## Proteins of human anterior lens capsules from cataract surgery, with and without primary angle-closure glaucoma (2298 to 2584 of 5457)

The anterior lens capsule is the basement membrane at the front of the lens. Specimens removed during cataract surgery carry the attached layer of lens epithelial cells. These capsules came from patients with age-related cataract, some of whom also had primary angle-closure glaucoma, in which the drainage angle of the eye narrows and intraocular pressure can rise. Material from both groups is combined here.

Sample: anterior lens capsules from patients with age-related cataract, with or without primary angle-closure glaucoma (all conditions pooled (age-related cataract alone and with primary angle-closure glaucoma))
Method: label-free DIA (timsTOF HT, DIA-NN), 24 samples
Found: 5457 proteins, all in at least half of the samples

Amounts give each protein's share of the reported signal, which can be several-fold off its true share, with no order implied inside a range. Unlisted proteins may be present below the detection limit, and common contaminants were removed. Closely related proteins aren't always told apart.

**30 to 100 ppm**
ABCD3 ATP-binding cassette sub-family D member 3
ABHD12 Lysophosphatidylserine lipase ABHD12
ACAA1 3-ketoacyl-CoA thiolase, peroxisomal
ACAP2 Arf-GAP with coiled-coil, ANK repeat and PH domain-containing protein 2
ACOT7 Cytosolic acyl coenzyme A thioester hydrolase
ACP2 Lysosomal acid phosphatase
ACSL4 Long-chain-fatty-acid--CoA ligase 4
ACTR1B Beta-centractin
ACYP1 Acylphosphatase-1
ADAM10 Disintegrin and metalloproteinase domain-containing protein 10
AFM Afamin
AGO2 Protein argonaute-2
AKAP8L A-kinase anchor protein 8-like
ALG10 Dol-P-Glc:Glc(2)Man(9)GlcNAc(2)-PP-Dol alpha-1,2-glucosyltransferase
ALG11 GDP-Man:Man(3)GlcNAc(2)-PP-Dol alpha-1,2-mannosyltransferase
ARID1B AT-rich interactive domain-containing protein 1B
ARL1 ADP-ribosylation factor-like protein 1
ARL2 ADP-ribosylation factor-like protein 2
ARMCX1 Armadillo repeat-containing X-linked protein 1
ARMCX3 Armadillo repeat-containing X-linked protein 3
ARSI Arylsulfatase I
ATG3 Ubiquitin-like-conjugating enzyme ATG3
ATP6V0A1 V-type proton ATPase 116 kDa subunit a 1
ATP6V0D1 V-type proton ATPase subunit d 1
ATPAF1 ATP synthase mitochondrial F1 complex assembly factor 1
AUH Methylglutaconyl-CoA hydratase, mitochondrial
BABAM2 BRISC and BRCA1-A complex member 2
BZW1 eIF5-mimic protein 2
C5 Complement C5
C8G Complement component C8 gamma chain
CA14 Carbonic anhydrase 14
CBX1 Chromobox protein homolog 1
CBX5 Chromobox protein homolog 5
CDK5RAP3 CDK5 regulatory subunit-associated protein 3
CFHR2 Complement factor H-related protein 2
CHD4 Chromodomain-helicase-DNA-binding protein 4
CHLSN Protein cholesin
CHMP4B Charged multivesicular body protein 4b
CHST12 Carbohydrate sulfotransferase 12
CKAP5 Cytoskeleton-associated protein 5
CLEC19A C-type lectin domain family 19 member A
COG3 Conserved oligomeric Golgi complex subunit 3
COL5A2 Collagen alpha-2(V) chain
COPG2 Coatomer subunit gamma-2
COX14 Cytochrome c oxidase assembly protein COX14
CPN2 Carboxypeptidase N subunit 2
CPSF6 Cleavage and polyadenylation specificity factor subunit 6
CTPS2 CTP synthase 2
CUL5 Cullin-5
CXCL12 Stromal cell-derived factor 1
DAPL1 Death-associated protein-like 1
DBT Lipoamide acyltransferase component of branched-chain alpha-keto acid dehydrogenase complex, mitochondrial
DCLK2 Serine/threonine-protein kinase DCLK2
DCTD Deoxycytidylate deaminase
DCTN5 Dynactin subunit 5
DDI2 Protein DDI1 homolog 2
DENND11 DENN domain-containing protein 11
DENND2B DENN domain-containing protein 2B
DERA Deoxyribose-phosphate aldolase
DGKG Diacylglycerol kinase gamma
DHRS4 Dehydrogenase/reductase SDR family member 4
DHX16 Pre-mRNA-splicing factor ATP-dependent RNA helicase DHX16
DIP2C Disco-interacting protein 2 homolog C
DIS3L2 DIS3-like exonuclease 2
DKC1 H/ACA ribonucleoprotein complex subunit DKC1
DLG1 Disks large homolog 1
DLGAP4 Disks large-associated protein 4
DNAJC13 DnaJ homolog subfamily C member 13
DNAJC6 Auxilin
DPAGT1 UDP-N-acetylglucosamine--dolichyl-phosphate N-acetylglucosaminephosphotransferase
DPM3 Dolichol-phosphate mannosyltransferase subunit 3
DTYMK Thymidylate kinase
EFHD2 EF-hand domain-containing protein D2
EGFR Epidermal growth factor receptor
EHD3 EH domain-containing protein 3
EIF2B1 Translation initiation factor eIF2B subunit alpha
EIF4G2 Eukaryotic translation initiation factor 4 gamma 2
ELANE Neutrophil elastase
ELP2 Elongator complex protein 2
EMC1 ER membrane protein complex subunit 1
EMC7 Endoplasmic reticulum membrane protein complex subunit 7
EMC8 ER membrane protein complex subunit 8
ENDOG Endonuclease G, mitochondrial
EPHB2 Ephrin type-B receptor 2
EPS15 Epidermal growth factor receptor substrate 15
EPS15L1 Epidermal growth factor receptor substrate 15-like 1
EXOC8 Exocyst complex component 8
FAM120A Constitutive coactivator of PPAR-gamma-like protein 1
FAM3C Protein FAM3C
FBXO7 F-box only protein 7
FKBP10 Peptidyl-prolyl cis-trans isomerase FKBP10
FKBP5 Peptidyl-prolyl cis-trans isomerase FKBP5
FNTB Protein farnesyltransferase subunit beta
GAA Lysosomal alpha-glucosidase
GALNT2 Polypeptide N-acetylgalactosaminyltransferase 2
GANC Neutral alpha-glucosidase C
GAR1 H/ACA ribonucleoprotein complex subunit 1
GAS6 Growth arrest-specific protein 6
GATD1 Glutamine amidotransferase-like class 1 domain-containing protein 1
GDF11 Growth/differentiation factor 11
GDPGP1 GDP-D-glucose phosphorylase 1
GGH Gamma-glutamyl hydrolase
GNL1 Guanine nucleotide-binding protein-like 1
GNS N-acetylglucosamine-6-sulfatase
GORASP2 Golgi reassembly-stacking protein 2
GTF3C5 General transcription factor 3C polypeptide 5
HDDC2 5'-deoxynucleotidase HDDC2
HDHD5 Haloacid dehalogenase-like hydrolase domain-containing 5
HDLBP Vigilin
HRAS GTPase HRas
HS1BP3 HCLS1-binding protein 3
HYI Putative hydroxypyruvate isomerase
IPO9 Importin-9
IRF2BPL Probable E3 ubiquitin-protein ligase IRF2BPL
ISOC1 Isochorismatase domain-containing protein 1
ITGAD Integrin alpha-D
ITGB5 Integrin beta-5
JMJD7 Bifunctional peptidase and (3S)-lysyl hydroxylase JMJD7
KDM3B Lysine-specific demethylase 3B
KGD4 Alpha-ketoglutarate dehydrogenase component 4
KIF13B Kinesin-like protein KIF13B
LAMTOR2 Ragulator complex protein LAMTOR2
LCMT1 Leucine carboxyl methyltransferase 1
LGI4 Leucine-rich repeat LGI family member 4
LIMA1 LIM domain and actin-binding protein 1
LMO7 LIM domain only protein 7
LPL Lipoprotein lipase
LPP Lipoma-preferred partner
LRPAP1 Alpha-2-macroglobulin receptor-associated protein
LRRC57 Leucine-rich repeat-containing protein 57
LSM3 U6 snRNA-associated Sm-like protein LSm3
LSM8 U6 snRNA-associated Sm-like protein LSm8
MACROH2A2 Core histone macro-H2A.2
MAN2C1 Alpha-mannosidase 2C1
MAP2K1 Dual specificity mitogen-activated protein kinase kinase 1
MAP7 Ensconsin
MAT2A S-adenosylmethionine synthase isoform type-2
MCM4 DNA replication licensing factor MCM4
MGLL Monoglyceride lipase
MICAL3 [F-actin]-monooxygenase MICAL3
MPI Mannose-6-phosphate isomerase
MRPL11 Large ribosomal subunit protein uL11m
MRPL40 Large ribosomal subunit protein mL40
MRPL47 Large ribosomal subunit protein uL29m
MSI2 RNA-binding protein Musashi homolog 2
MT-CYB Cytochrome b
MTHFD1L Monofunctional C1-tetrahydrofolate synthase, mitochondrial
MTREX Exosome RNA helicase MTR4
MYL6B Myosin light chain 6B
NADK2 NAD kinase 2, mitochondrial
NADSYN1 Glutamine-dependent NAD(+) synthetase
NARS2 Asparaginyl-tRNA synthetase
NAXD ATP-dependent (S)-NAD(P)H-hydrate dehydratase
NBAS NBAS subunit of NRZ tethering complex
NCLN BOS complex subunit NCLN
NEDD8 Ubiquitin-like protein NEDD8
NLN Neurolysin, mitochondrial
NMB Neuromedin-B
NMT1 Glycylpeptide N-tetradecanoyltransferase 1
NOMO1 BOS complex subunit NOMO1
NSDHL Sterol-4-alpha-carboxylate 3-dehydrogenase, decarboxylating
NT5C3A Cytosolic 5'-nucleotidase 3A
NUDT14 Uridine diphosphate glucose pyrophosphatase NUDT14
NUP155 Nuclear pore complex protein Nup155
NUP54 Nucleoporin p54
OPA3 Optic atrophy 3 protein
OS9 Protein OS-9
P4HA2 Prolyl 4-hydroxylase subunit alpha-2
PAM16 Mitochondrial import inner membrane translocase subunit TIM16
PANK4 4'-phosphopantetheine phosphatase
PDLIM4 PDZ and LIM domain protein 4
PDPK1 3-phosphoinositide-dependent protein kinase 1
PDZD8 PDZ domain-containing protein 8
PELO Protein pelota homolog
PGM3 Phosphoacetylglucosamine mutase
PIGS GPI-anchor transamidase component PIGS
PIP5K1A Phosphatidylinositol 4-phosphate 5-kinase type-1 alpha
PISD Phosphatidylserine decarboxylase proenzyme, mitochondrial
PLGRKT Plasminogen receptor (KT)
PLXNB2 Plexin-B2
POR NADPH--cytochrome P450 reductase
PPIL3 Peptidyl-prolyl cis-trans isomerase-like 3
PPP1R12A Protein phosphatase 1 regulatory subunit 12A
PRKCB Protein kinase C beta type
PRKCI Protein kinase C iota type
PRODH Proline dehydrogenase 1, mitochondrial
PRPF31 U4/U6 small nuclear ribonucleoprotein Prp31
PRPF4 U4/U6 small nuclear ribonucleoprotein Prp4
PRSS23 Serine protease 23
PSMB8 Proteasome subunit beta type-8
PTBP3 Polypyrimidine tract-binding protein 3
PTPMT1 Phosphatidylglycerophosphatase and protein-tyrosine phosphatase 1
PUSL1 tRNA pseudouridine synthase-like 1
QKI KH domain-containing RNA-binding protein QKI
RAB12 Ras-related protein Rab-12
RAB34 Ras-related protein Rab-34
RAB35 Ras-related protein Rab-35
RAB8B Ras-related protein Rab-8B
RAB9A Ras-related protein Rab-9A
RABGGTB Geranylgeranyl transferase type-2 subunit beta
RALB Ras-related protein Ral-B
RANBP6 Ran-binding protein 6
RBKS Ribokinase
RBM14 RNA-binding protein 14
RBMS2 RNA-binding motif, single-stranded-interacting protein 2
RFT1 Man(5)GlcNAc(2)-PP-dolichol translocation protein RFT1
RIGI Antiviral innate immune response receptor RIG-I
ROCK2 Rho-associated protein kinase 2
RPRD1B Regulation of nuclear pre-mRNA domain-containing protein 1B
RPS6KA3 Ribosomal protein S6 kinase alpha-3
RRAGA Ras-related GTP-binding protein A
RRM2B Ribonucleoside-diphosphate reductase subunit M2 B
RS1 Retinoschisin
RSBN1 Lysine-specific demethylase 9
RUFY1 RUN and FYVE domain-containing protein 1
RUSF1 RUS family member 1
SAP18 Histone deacetylase complex subunit SAP18
SAR1B Small COPII coat GTPase SAR1B
SART3 Spliceosome associated factor 3, U4/U6 recycling protein
SBF1 Myotubularin-related protein 5
SCAMP3 Secretory carrier-associated membrane protein 3
SCFD1 Sec1 family domain-containing protein 1
SCRN2 Secernin-2
SEC14L2 SEC14-like protein 2
SEC24C Protein transport protein Sec24C
SEMA4B Semaphorin-4B
SERPINA5 Plasma serine protease inhibitor
SERPINB5 Serpin B5
SH3GLB1 Endophilin-B1
SIPA1L3 Signal-induced proliferation-associated 1-like protein 3
SKIC8 Superkiller complex protein 8
SLC12A2 Solute carrier family 12 member 2
SLC30A1 Proton-coupled zinc antiporter SLC30A1
SLC33A1 Acetyl-coenzyme A transporter 1
SLC66A3 Solute carrier family 66 member 3
SLMAP Sarcolemmal membrane-associated protein
SMAD3 Mothers against decapentaplegic homolog 3
SMARCA2 SWI/SNF-related matrix-associated actin-dependent regulator of chromatin subfamily A member 2
SMIM20 Small integral membrane protein 20
SNAP29 Synaptosomal-associated protein 29
SNF8 Vacuolar-sorting protein SNF8
SNRNP70 U1 small nuclear ribonucleoprotein 70 kDa
SNRPB2 U2 small nuclear ribonucleoprotein B''
SNRPC U1 small nuclear ribonucleoprotein C
SNRPD1 Small nuclear ribonucleoprotein Sm D1
SOD3 Extracellular superoxide dismutase [Cu-Zn]
SRPRB Signal recognition particle receptor subunit beta
SRSF5 Serine/arginine-rich splicing factor 5
SSRP1 FACT complex subunit SSRP1
STAM Signal transducing adapter molecule 1
STXBP1 Syntaxin-binding protein 1
STXBP2 Syntaxin-binding protein 2
SUN1 SUN domain-containing protein 1
SUSD2 Sushi domain-containing protein 2
TBC1D17 TBC1 domain family member 17
TBL1XR1 F-box-like/WD repeat-containing protein TBL1XR1
TENM4 Teneurin-4
THUMPD1 THUMP domain-containing protein 1
TM9SF3 Transmembrane 9 superfamily member 3
TMEM126A Transmembrane protein 126A
TOM1 Target of Myb1 membrane trafficking protein
TOM1L2 TOM1-like protein 2
TOP2B DNA topoisomerase 2-beta
TP53RK EKC/KEOPS complex subunit TP53RK
TRIM22 E3 ubiquitin-protein ligase TRIM22
TRIM47 E3 ubiquitin-protein ligase TRIM47
TRMT10C tRNA methyltransferase 10 homolog C
TRMT112 Multifunctional methyltransferase subunit TRM112-like protein
TRNT1 CCA tRNA nucleotidyltransferase 1, mitochondrial
TSG101 Tumor susceptibility gene 101 protein
TTC38 Tetratricopeptide repeat protein 38
UBE3A Ubiquitin-protein ligase E3A
UBL5 Ubiquitin-like protein 5
UBLCP1 Ubiquitin-like domain-containing CTD phosphatase 1
UFM1 Ubiquitin-fold modifier 1
USP39 Ubiquitin carboxyl-terminal hydrolase 39
VPS50 Syndetin
VPS8 Vacuolar protein sorting-associated protein 8 homolog
VWA8 von Willebrand factor A domain-containing protein 8
WASHC5 WASH complex subunit 5
WDR7 WD repeat-containing protein 7
WNK2 Serine/threonine-protein kinase WNK2
XPO5 Exportin-5
XRCC4 DNA repair protein XRCC4
YARS2 Tyrosine--tRNA ligase, mitochondrial
YLPM1 YLP motif-containing protein 1
ZBTB20 Zinc finger and BTB domain-containing protein 20